Pcsk6 (Proprotein convertase subtilisin/kexin type 6), Mus musculus

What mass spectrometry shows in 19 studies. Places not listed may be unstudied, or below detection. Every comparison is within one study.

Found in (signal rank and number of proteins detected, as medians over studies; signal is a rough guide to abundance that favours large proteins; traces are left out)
- J774A.1 cells (Mus musculus with Mycobacterium smegmatis) [no. 180 of 390 (1 study)]
- cerebrospinal fluid [no. 760 of 1900 (1 study)]
- NSC-34 cells [no. 2100 of 6300 (1 study)]
- podocytes [no. 2300 of 7400 (1 study)]
- heart [no. 2400 of 4800 (3 studies, 2200 to 2900)]
- lung fibroblasts [no. 3000 of 7100 (1 study)]
- CGR8 cells [no. 3400 of 6000 (1 study)]
- subcutaneous white adipose tissue [no. 3900 of 6100 (1 study)]
- stomach [no. 4500 of 7400 (2 studies, 3900 to 5000)]
- glomeruli [no. 5400 of 9700 (1 study)]
- liver [no. 4900 of 8000 (4 studies, 4100 to 5600)]
- cortical astrocytes [no. 4500 of 6500 (1 study)]

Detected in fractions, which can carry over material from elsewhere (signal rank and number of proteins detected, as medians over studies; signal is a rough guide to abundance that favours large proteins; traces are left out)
- brain endothelial cells, culture medium [no. 550 of 2000 (1 study)]
- pluripotent stem cells, chromatin [no. 1500 of 5600 (1 study)]

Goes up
- CDAHFD vs regular chow — liver of mice — 1.6× (n=6)
- chronic hypoxia added to high-fat diet and L-NAME vs high-fat diet and L-NAME alone — right ventricle of adult mice — quantified only in RV RV-HFpEF (n=5)

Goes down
- Alpk3 W1538X mutant (control AAV9) vs wild type — hearts of adult C57BL/6J mice — 3.2× (n=5)
- 450 mOsm/l medium vs 350 mOsm/l control, both at 37 °C — quiescent primary lung fibroblasts from mice, grown to confluence in culture — 1.4× (n=2)
- BB94 vs DMSO — conditioned medium of cultured pancreatic cancer cells derived from KPCP mouse tumors — 2× (n=3)